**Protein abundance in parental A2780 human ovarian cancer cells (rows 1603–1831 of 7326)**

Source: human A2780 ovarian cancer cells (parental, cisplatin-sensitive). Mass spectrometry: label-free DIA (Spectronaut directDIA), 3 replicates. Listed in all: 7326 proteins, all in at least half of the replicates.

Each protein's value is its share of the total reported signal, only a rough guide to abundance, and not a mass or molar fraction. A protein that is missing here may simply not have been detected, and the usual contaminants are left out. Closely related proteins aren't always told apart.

| Gene name | Description | Abundance (ppm) |
| --- | --- | --- |
| EFHD2 | EF-hand domain-containing protein D2 | 110 |
| ZCCHC3 | Zinc finger CCHC domain-containing protein 3 | 110 |
| PRIM2 | DNA primase large subunit | 110 |
| STK24 | Serine/threonine-protein kinase 24 | 110 |
| CLIP1 | CAP-Gly domain-containing linker protein 1 | 110 |
| WDR12 | Ribosome biogenesis protein WDR12 | 110 |
| TMOD3 | Tropomodulin-3 | 110 |
| GAMT | Guanidinoacetate N-methyltransferase | 110 |
| SEC16A | Protein transport protein Sec16A | 110 |
| SRPK1 | SRSF protein kinase 1 | 110 |
| MRTO4 | mRNA turnover protein 4 homolog | 110 |
| FLYWCH2 | FLYWCH family member 2 | 110 |
| LRBA | Lipopolysaccharide-responsive and beige-like anchor protein | 110 |
| NUP85 | Nuclear pore complex protein Nup85 | 110 |
| CHRAC1 | Chromatin accessibility complex protein 1 | 110 |
| INTS3 | Integrator complex subunit 3 | 110 |
| ATP6V1E1 | V-type proton ATPase subunit E 1 | 110 |
| NTPCR | Cancer-related nucleoside-triphosphatase | 110 |
| CLTB | Clathrin light chain B | 110 |
| RAD50 | DNA repair protein RAD50 | 110 |
| RAE1 | mRNA export factor RAE1 | 110 |
| NUP107 | Nuclear pore complex protein Nup107 | 110 |
| NME4 | Nucleoside diphosphate kinase, mitochondrial | 110 |
| COPS7B | COP9 signalosome complex subunit 7b | 110 |
| PLPBP | Pyridoxal phosphate homeostasis protein | 110 |
| TBRG4 | FAST kinase domain-containing protein 4 | 110 |
| IST1 | IST1 homolog | 110 |
| SNX5 | Sorting nexin-5 | 110 |
| UCHL3 | Ubiquitin carboxyl-terminal hydrolase isozyme L3 | 110 |
| TUBG1 | Tubulin gamma-1 chain | 110 |
| RPL36AL | Ribosomal protein eL42-like | 110 |
| NUCB2 | Nucleobindin-2 | 110 |
| GIT1 | ARF GTPase-activating protein GIT1 | 110 |
| PLOD3 | Multifunctional procollagen lysine hydroxylase and glycosyltransferase LH3 | 110 |
| ACTBL2 | Beta-actin-like protein 2 | 110 |
| TBL3 | Transducin beta-like protein 3 | 100 |
| ZNF326 | DBIRD complex subunit ZNF326 | 100 |
| NT5DC2 | 5'-nucleotidase domain-containing protein 2 | 100 |
| PNO1 | RNA-binding protein PNO1 | 100 |
| PWP2 | Periodic tryptophan protein 2 homolog | 100 |
| ATG3 | Ubiquitin-like-conjugating enzyme ATG3 | 100 |
| EIF2B5 | Translation initiation factor eIF2B subunit epsilon | 100 |
| PTRHD1 | Putative peptidyl-tRNA hydrolase PTRHD1 | 100 |
| AKAP12 | A-kinase anchor protein 12 | 100 |
| RBPMS | RNA-binding protein with multiple splicing | 100 |
| TRMT10C | tRNA methyltransferase 10 homolog C | 100 |
| TRMT1L | tRNA (guanine(27)-N(2))-dimethyltransferase | 100 |
| PLEC | Plectin | 100 |
| ARHGAP17 | Rho GTPase-activating protein 17 | 100 |
| SIL1 | Nucleotide exchange factor SIL1 | 100 |
| PPFIA3 | Liprin-alpha-3 | 100 |
| SSBP3 | Single-stranded DNA-binding protein 3 | 100 |
| FNTA | Protein farnesyltransferase/geranylgeranyltransferase type-1 subunit alpha | 100 |
| UBXN1 | UBX domain-containing protein 1 | 100 |
| BCAT2 | Branched-chain-amino-acid aminotransferase, mitochondrial | 100 |
| ISG15 | Ubiquitin-like protein ISG15 | 100 |
| ATP6V0D1 | V-type proton ATPase subunit d 1 | 100 |
| CNOT2 | CCR4-NOT transcription complex subunit 2 | 100 |
| EPS15L1 | Epidermal growth factor receptor substrate 15-like 1 | 100 |
| HIBADH | 3-hydroxyisobutyrate dehydrogenase, mitochondrial | 100 |
| LAMTOR2 | Ragulator complex protein LAMTOR2 | 100 |
| LIMA1 | LIM domain and actin-binding protein 1 | 100 |
| TSNAX | Translin-associated protein X | 100 |
| HDHD5 | Haloacid dehalogenase-like hydrolase domain-containing 5 | 100 |
| NSA2 | Ribosome biogenesis protein NSA2 homolog | 100 |
| RAP1B | Ras-related protein Rap-1b | 100 |
| DPM1 | Dolichol-phosphate mannosyltransferase subunit 1 | 100 |
| NRDC | Nardilysin | 100 |
| RIC8A | Chaperone Ric-8A | 100 |
| PDS5A | Sister chromatid cohesion protein PDS5 homolog A | 100 |
| ELAC2 | Zinc phosphodiesterase ELAC protein 2 | 100 |
| ZFPL1 | Zinc finger protein-like 1 | 100 |
| SUPT4H1 | Transcription elongation factor SPT4 | 100 |
| SCYL1 | N-terminal kinase-like protein | 100 |
| SMAP | Small acidic protein | 100 |
| SCFD1 | Sec1 family domain-containing protein 1 | 100 |
| SEH1L | Nucleoporin SEH1 | 100 |
| THUMPD1 | THUMP domain-containing protein 1 | 100 |
| DNAJC9 | DnaJ homolog subfamily C member 9 | 100 |
| GALK1 | Galactokinase | 100 |
| ACBD3 | Golgi resident protein GCP60 | 100 |
| NMD3 | 60S ribosomal export protein NMD3 | 100 |
| UBE2C | Ubiquitin-conjugating enzyme E2 C | 100 |
| HEXA | Beta-hexosaminidase subunit alpha | 100 |
| MRPS7 | Small ribosomal subunit protein uS7m | 100 |
| PHPT1 | 14 kDa phosphohistidine phosphatase | 100 |
| PDE12 | 2',5'-phosphodiesterase 12 | 100 |
| PPP4C | Serine/threonine-protein phosphatase 4 catalytic subunit | 100 |
| MRPL38 | Large ribosomal subunit protein mL38 | 100 |
| PLBD2 | Putative phospholipase B-like 2 | 100 |
| KEAP1 | Kelch-like ECH-associated protein 1 | 100 |
| SMARCA1 | SWI/SNF-related matrix-associated actin-dependent regulator of chromatin subfamily A member 1 | 100 |
| MRPL18 | Large ribosomal subunit protein uL18m | 100 |
| NLRP2 | NACHT, LRR and PYD domains-containing protein 2 | 100 |
| CARHSP1 | Calcium-regulated heat-stable protein 1 | 100 |
| TIMM8A | Mitochondrial import inner membrane translocase subunit Tim8 A | 100 |
| GEMIN5 | Gem-associated protein 5 | 100 |
| TMEM263 | Transmembrane protein 263 | 100 |
| NDUFS2 | NADH dehydrogenase [ubiquinone] iron-sulfur protein 2, mitochondrial | 100 |
| DHX30 | ATP-dependent RNA helicase DHX30 | 100 |
| SLC25A13 | Electrogenic aspartate/glutamate antiporter SLC25A13, mitochondrial | 100 |
| AHCYL1 | S-adenosylhomocysteine hydrolase-like protein 1 | 100 |
| RNMT | mRNA cap guanine-N(7) methyltransferase | 100 |
| SOD2 | Superoxide dismutase [Mn], mitochondrial | 100 |
| CARD16 | Caspase recruitment domain-containing protein 16 | 100 |
| MRPL24 | Large ribosomal subunit protein uL24m | 100 |
| PUDP | Pseudouridine-5'-phosphatase | 100 |
| EIF4E2 | Eukaryotic translation initiation factor 4E type 2 | 100 |
| HOXC10 | Homeobox protein Hox-C10 | 99 |
| THOC6 | THO complex subunit 6 | 99 |
| WDR82 | WD repeat-containing protein 82 | 99 |
| XRCC1 | DNA repair protein XRCC1 | 99 |
| SNX1 | Sorting nexin-1 | 99 |
| MTCH2 | Mitochondrial carrier homolog 2 | 99 |
| UTP4 | U3 small nucleolar RNA-associated protein 4 homolog | 99 |
| MRPS18A | Large ribosomal subunit protein mL66 | 99 |
| UBE2R2 | Ubiquitin-conjugating enzyme E2 R2 | 99 |
| RPE | Ribulose-phosphate 3-epimerase | 99 |
| LIG1 | DNA ligase 1 | 99 |
| ROCK2 | Rho-associated protein kinase 2 | 99 |
| GPKOW | G-patch domain and KOW motifs-containing protein | 98 |
| NAB1 | NGFI-A-binding protein 1 | 98 |
| NQO2 | Ribosyldihydronicotinamide dehydrogenase [quinone] | 98 |
| CTNND1 | Catenin delta-1 | 98 |
| NDRG3 | Protein NDRG3 | 98 |
| NUP205 | Nuclear pore complex protein Nup205 | 98 |
| MRPL50 | Large ribosomal subunit protein mL50 | 98 |
| PRMT3 | Protein arginine N-methyltransferase 3 | 98 |
| UBE2T | Ubiquitin-conjugating enzyme E2 T | 98 |
| MRPL21 | Large ribosomal subunit protein bL21m | 98 |
| MRPL43 | Large ribosomal subunit protein mL43 | 98 |
| HIKESHI | Protein Hikeshi | 98 |
| MTA3 | Metastasis-associated protein MTA3 | 98 |
| LAMTOR4 | Ragulator complex protein LAMTOR4 | 98 |
| CKAP4 | Cytoskeleton-associated protein 4 | 98 |
| MRPS9 | Small ribosomal subunit protein uS9m | 98 |
| SUMF2 | Inactive C-alpha-formylglycine-generating enzyme 2 | 98 |
| LMAN1 | Protein ERGIC-53 | 98 |
| ELP3 | Elongator complex protein 3 | 97 |
| BRAT1 | Integrator complex assembly factor BRAT1 | 97 |
| PHAX | Phosphorylated adapter RNA export protein | 97 |
| AP3D1 | AP-3 complex subunit delta-1 | 97 |
| MRPL4 | Large ribosomal subunit protein uL4m | 97 |
| BTF3L4 | Transcription factor BTF3 homolog 4 | 97 |
| LARP4B | La-related protein 4B | 97 |
| GET4 | Golgi to ER traffic protein 4 homolog | 97 |
| GLMN | Glomulin | 97 |
| GSPT2 | Eukaryotic peptide chain release factor GTP-binding subunit ERF3B | 97 |
| MTX2 | Metaxin-2 | 97 |
| NIPSNAP2 | Protein NipSnap homolog 2 | 97 |
| IRF3 | Interferon regulatory factor 3 | 97 |
| PUS1 | Pseudouridylate synthase 1 homolog | 97 |
| ARPC1A | Actin-related protein 2/3 complex subunit 1A | 97 |
| GIGYF2 | GRB10-interacting GYF protein 2 | 96 |
| TRIP6 | Thyroid receptor-interacting protein 6 | 96 |
| TP53I3 | Quinone oxidoreductase PIG3 | 96 |
| GSN | Gelsolin | 96 |
| SMC3 | Structural maintenance of chromosomes protein 3 | 96 |
| NHP2 | H/ACA ribonucleoprotein complex subunit 2 | 96 |
| CARS2 | Probable cysteine--tRNA ligase, mitochondrial | 96 |
| ARL2 | ADP-ribosylation factor-like protein 2 | 96 |
| KLC4 | Kinesin light chain 4 | 96 |
| AFG2A | ATPase family gene 2 protein homolog A | 96 |
| PIN1 | Peptidyl-prolyl cis-trans isomerase NIMA-interacting 1 | 96 |
| THOC3 | THO complex subunit 3 | 96 |
| CYRIB | CYFIP-related Rac1 interactor B | 96 |
| EZR | Ezrin | 96 |
| NEK9 | Serine/threonine-protein kinase Nek9 | 95 |
| SRP54 | Signal recognition particle subunit SRP54 | 95 |
| PDXP | Chronophin | 95 |
| ANKFY1 | Rabankyrin-5 | 95 |
| CLINT1 | Clathrin interactor 1 | 95 |
| PRPF38A | Pre-mRNA-splicing factor 38A | 95 |
| BABAM2 | BRISC and BRCA1-A complex member 2 | 95 |
| BRD4 | Bromodomain-containing protein 4 | 95 |
| RPRD1A | Regulation of nuclear pre-mRNA domain-containing protein 1A | 94 |
| KIF11 | Kinesin-like protein KIF11 | 94 |
| PTGES2 | Prostaglandin E synthase 2 | 94 |
| TFAM | Transcription factor A, mitochondrial | 94 |
| DCUN1D5 | DCN1-like protein 5 | 94 |
| RNF181 | E3 ubiquitin-protein ligase RNF181 | 94 |
| TMED9 | Transmembrane emp24 domain-containing protein 9 | 94 |
| ERAP2 | Endoplasmic reticulum aminopeptidase 2 | 94 |
| RNASEH2A | Ribonuclease H2 subunit A | 94 |
| GINS2 | DNA replication complex GINS protein PSF2 | 94 |
| MTA2 | Metastasis-associated protein MTA2 | 94 |
| SMNDC1 | Survival of motor neuron-related-splicing factor 30 | 94 |
| PPCS | Phosphopantothenate--cysteine ligase | 94 |
| SVIL | Supervillin | 94 |
| RNF126 | E3 ubiquitin-protein ligase RNF126 | 94 |
| SKIC8 | Superkiller complex protein 8 | 94 |
| PWP1 | Periodic tryptophan protein 1 homolog | 94 |
| RFC3 | Replication factor C subunit 3 | 94 |
| TXNDC9 | Thioredoxin domain-containing protein 9 | 93 |
| TBCE | Tubulin-specific chaperone E | 93 |
| LRPAP1 | Alpha-2-macroglobulin receptor-associated protein | 93 |
| BACC1 | BPTF-associated chromatin complex component 1 | 93 |
| UTP15 | U3 small nucleolar RNA-associated protein 15 homolog | 93 |
| CYP4F2 | Cytochrome P450 4F2 | 93 |
| EXOSC1 | Exosome complex component CSL4 | 93 |
| TIPRL | TIP41-like protein | 93 |
| RABIF | Guanine nucleotide exchange factor MSS4 | 93 |
| NCAPH | Condensin complex subunit 2 | 93 |
| IDH3G | Isocitrate dehydrogenase [NAD] subunit gamma, mitochondrial | 93 |
| OPA1 | Dynamin-like GTPase OPA1, mitochondrial | 93 |
| ERI3 | ERI1 exoribonuclease 3 | 93 |
| CAB39 | Calcium-binding protein 39 | 93 |
| TIAL1 | Nucleolysin TIAR | 93 |
| PCYT1A | Choline-phosphate cytidylyltransferase A | 93 |
| NIT1 | Deaminated glutathione amidase | 93 |
| RPP30 | Ribonuclease P protein subunit p30 | 93 |
| TRAPPC3 | Trafficking protein particle complex subunit 3 | 92 |
| POLR1G | DNA-directed RNA polymerase I subunit RPA34 | 92 |
| GNAI2 | Guanine nucleotide-binding protein G(i) subunit alpha-2 | 92 |
| RNF114 | E3 ubiquitin-protein ligase RNF114 | 92 |
| TM9SF3 | Transmembrane 9 superfamily member 3 | 92 |
| NDUFB10 | NADH dehydrogenase [ubiquinone] 1 beta subcomplex subunit 10 | 92 |
| CUL1 | Cullin-1 | 92 |
| TTC4 | Tetratricopeptide repeat protein 4 | 92 |
| RIC8B | Chaperone Ric-8B | 92 |
| OAT | Ornithine aminotransferase, mitochondrial | 92 |
| DNAJC10 | DnaJ homolog subfamily C member 10 | 92 |
| PAF1 | RNA polymerase II-associated factor 1 homolog | 92 |
| BUD31 | Protein BUD31 homolog | 92 |
| MRPS11 | Small ribosomal subunit protein uS11m | 92 |
| DDX56 | Probable ATP-dependent RNA helicase DDX56 | 92 |
| PACSIN2 | Protein kinase C and casein kinase substrate in neurons protein 2 | 92 |
| DDX54 | ATP-dependent RNA helicase DDX54 | 92 |
| OCIAD1 | OCIA domain-containing protein 1 | 92 |